**Protein changes in human HFF-1 fibroblasts 24 hours after monkeypox virus infection**

Human HFF-1 foreskin fibroblasts were infected with a clinical monkeypox virus isolate at a multiplicity of infection of 3 and compared with mock-infected cells harvested at 24 hours. Whole-cell lysates were measured by label-free proteomics. By this stage poxvirus replication is well advanced, and these viruses are known to shut down host protein synthesis.

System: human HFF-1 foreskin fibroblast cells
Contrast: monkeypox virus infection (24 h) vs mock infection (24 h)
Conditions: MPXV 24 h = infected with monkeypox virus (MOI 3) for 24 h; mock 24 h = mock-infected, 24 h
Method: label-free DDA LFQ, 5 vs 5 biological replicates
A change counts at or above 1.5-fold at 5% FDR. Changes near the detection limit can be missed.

Of 2914 proteins tested, 5 were higher and 67 lower in “MPXV 24 h” than in “mock 24 h”.

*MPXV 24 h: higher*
PTGS2 (Prostaglandin G/H synthase 2) [P35354]: 3.2x, 5/5 agree, q=0.002
HSPA1A/HSPA1B (Heat shock 70 kDa protein 1A) [P0DMV8]: 2.8x, 5/5 agree, q=3e-07
HMOX1 (Heme oxygenase 1) [P09601]: 2.4x, 5/5 agree, q=0.002
RPL13 (Large ribosomal subunit protein eL13) [P26373]: 1.6x, 5/5 agree, q=0.02
HSPA8 (Heat shock cognate 71 kDa protein) [P11142]: 1.6x, 5/5 agree, q=0.0004

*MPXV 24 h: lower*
COL1A2 (Collagen alpha-2(I) chain) [P08123]: 32x, 5/5 agree, q=3e-08
COL12A1 (Collagen alpha-1(XII) chain) [Q99715]: 17x, 5/5 agree, q=2e-05
COL1A1 (Collagen alpha-1(I) chain) [P02452]: 16x, 5/5 agree, q=1e-08
GPC1 (Glypican-1) [P35052]: 11x, 3/3 agree, q=4e-05
CEMIP (Cell migration-inducing and hyaluronan-binding protein) [Q8WUJ3]: 8.5x, 5/5 agree, q=1e-05
LAMB2 (Laminin subunit beta-2) [P55268]: 8.4x, 2/2 agree, q=0.0002
COL18A1 (Collagen alpha-1(XVIII) chain) [P39060]: 7.7x, 5/5 agree, q=3e-06
SPARC (SPARC) [P09486]: 7.7x, 4/4 agree, q=0.0002
IGFBP7 (Insulin-like growth factor-binding protein 7) [Q16270]: 4.4x, 2/2 agree, q=0.03
THBS1 (Thrombospondin-1) [P07996]: 4.3x, 5/5 agree, q=3e-07
LOXL2 (Lysyl oxidase homolog 2) [Q9Y4K0]: 4x, 5/5 agree, q=0.001
COX17 (Cytochrome c oxidase copper chaperone) [Q14061]: 3.8x, 2/2 agree, q=0.008
KIF23 (Kinesin-like protein KIF23) [Q02241]: 3.3x, 5/5 agree, q=0.02
TPM2 (Tropomyosin beta chain) [P07951]: 3.1x, 5/5 agree, q=2e-06
IQGAP3 (Ras GTPase-activating-like protein IQGAP3) [Q86VI3]: 3.1x, 4/4 agree, q=0.002
HSPG2 (Basement membrane-specific heparan sulfate proteoglycan core protein) [P98160]: 3.1x, 5/5 agree, q=0.0002
CTNNB1 (Catenin beta-1) [P35222]: 3.1x, 5/5 agree, q=0.01
RBPMS (RNA-binding protein with multiple splicing) [Q93062]: 3x, 5/5 agree, q=0.02
TPM1 (Tropomyosin alpha-1 chain) [P09493]: 3x, 5/5 agree, q=3e-05
SERPINE1 (Plasminogen activator inhibitor 1) [P05121]: 2.9x, 5/5 agree, q=0.009
GREM1 (Gremlin-1) [O60565]: 2.9x, 5/5 agree, q=3e-05
CSPG4 (Chondroitin sulfate proteoglycan 4) [Q6UVK1]: 2.9x, 5/5 agree, q=1e-05
PXDN (Peroxidasin homolog) [Q92626]: 2.7x, 5/5 agree, q=0.007
TRIM25 (E3 ubiquitin/ISG15 ligase TRIM25) [Q14258]: 2.7x, 4/4 agree, q=0.0007
FBLN2 (Fibulin-2) [P98095]: 2.6x, 5/5 agree, q=0.001
HTRA1 (Serine protease HTRA1) [Q92743]: 2.5x, 5/5 agree, q=0.02
P4HA2 (Prolyl 4-hydroxylase subunit alpha-2) [O15460]: 2.5x, 5/5 agree, q=4e-05
MFGE8 (Lactadherin) [Q08431]: 2.4x, 5/5 agree, q=0.0004
CD81 (CD81 antigen) [P60033]: 2.4x, 5/5 agree, q=0.0005
B2M (Beta-2-microglobulin) [P61769]: 2.2x, 5/5 agree, q=0.001
PTK7 (Inactive tyrosine-protein kinase 7) [Q13308]: 2.2x, 4/4 agree, q=0.02
CD109 (CD109 antigen) [Q6YHK3]: 2.2x, 5/5 agree, q=0.001
MOXD1 (DBH-like monooxygenase protein 1) [Q6UVY6]: 2.1x, 4/4 agree, q=0.03
RFTN1 (Raftlin) [Q14699]: 2.1x, 5/5 agree, q=0.007
EGFR (Epidermal growth factor receptor) [P00533]: 2x, 5/5 agree, q=0.02
RIN1 (Ras and Rab interactor 1) [Q13671]: 2x, 5/5 agree, q=0.02
KPNA2 (Importin subunit alpha-1) [P52292]: 2x, 4/4 agree, q=0.007
FN1 (Fibronectin) [P02751]: 2x, 5/5 agree, q=2e-05
DST (Dystonin) [Q03001]: 1.9x, 5/5 agree, q=0.02
EMILIN1 (EMILIN-1) [Q9Y6C2]: 1.9x, 5/5 agree, q=0.02
ECE1 (Endothelin-converting enzyme 1) [P42892]: 1.8x, 5/5 agree, q=0.01
OAT (Ornithine aminotransferase, mitochondrial) [P04181]: 1.8x, 5/5 agree, q=0.0002
MMP14 (Matrix metalloproteinase-14) [P50281]: 1.8x, 5/5 agree, q=0.01
EHD3 (EH domain-containing protein 3) [Q9NZN3]: 1.7x, 5/5 agree, q=0.002
EHD2 (EH domain-containing protein 2) [Q9NZN4]: 1.7x, 5/5 agree, q=0.0005
ENG (Endoglin) [P17813]: 1.7x, 5/5 agree, q=0.02

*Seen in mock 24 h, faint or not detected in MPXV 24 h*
COL3A1 (Collagen alpha-1(III) chain) [P02461]: 5/5 replicates
MXRA8 (Matrix remodeling-associated protein 8) [Q9BRK3]: 5/5 replicates
COL5A1 (Collagen alpha-1(V) chain) [P20908]: 5/5 replicates
VASN (Vasorin) [Q6EMK4]: 5/5 replicates
ALDH2 (Aldehyde dehydrogenase, mitochondrial) [P05091]: 5/5 replicates
TIMP1 (Metalloproteinase inhibitor 1) [P01033]: 5/5 replicates
FBLN1 (Fibulin-1) [P23142]: 5/5 replicates
APP (Amyloid-beta precursor protein) [P05067]: 5/5 replicates
CRIM1 (Cysteine-rich motor neuron 1 protein) [Q9NZV1]: 5/5 replicates
AKAP11 (A-kinase anchor protein 11) [Q9UKA4]: 4/5 replicates
NELFB (Negative elongation factor B) [Q8WX92]: 5/5 replicates
EPHA2 (Ephrin type-A receptor 2) [P29317]: 5/5 replicates
BGN (Biglycan) [P21810]: 5/5 replicates
ARHGAP18 (Rho GTPase-activating protein 18) [Q8N392]: 5/5 replicates
TPRG1L (Tumor protein p63-regulated gene 1-like protein) [Q5T0D9]: 4/5 replicates
NT5DC2 (5'-nucleotidase domain-containing protein 2) [Q9H857]: 4/5 replicates
MMP2 (72 kDa type IV collagenase) [P08253]: 5/5 replicates
CTHRC1 (Collagen triple helix repeat-containing protein 1) [Q96CG8]: 5/5 replicates
FADS2 (Acyl-CoA 6-desaturase) [O95864]: 5/5 replicates
CDC42EP3 (Cdc42 effector protein 3) [Q9UKI2]: 4/5 replicates
THBS2 (Thrombospondin-2) [P35442]: 5/5 replicates

The losses are dominated by secreted and extracellular-matrix proteins: collagens I, III, V, XII and XVIII, SPARC, fibulins, biglycan, laminin beta-2, TIMP1 and perlecan. The rises include stress-response proteins (HSPA1A, heme oxygenase 1) and prostaglandin G/H synthase 2. Because host protein synthesis is being shut down, short-lived and actively secreted proteins are expected to fall first, so not every decrease need reflect targeted regulation.